mRNA decay activator protein ZFP36 (Zfp36l2), Rattus norvegicus

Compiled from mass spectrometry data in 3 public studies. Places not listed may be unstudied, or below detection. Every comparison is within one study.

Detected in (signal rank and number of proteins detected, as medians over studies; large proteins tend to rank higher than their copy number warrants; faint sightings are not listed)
PC12 cells	no. 2600 of 3900 (1 study)
NR8383 cells	no. 3400 of 6000 (1 study)

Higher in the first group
NHE6 knockout vs wild type — hippocampus of young (1.5-month-old) male rats — 1.3x (n=7)

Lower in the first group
iE-DAP with CDX vs iE-DAP alone — rat alveolar macrophage NR8383 cells — 1.6x (n=4)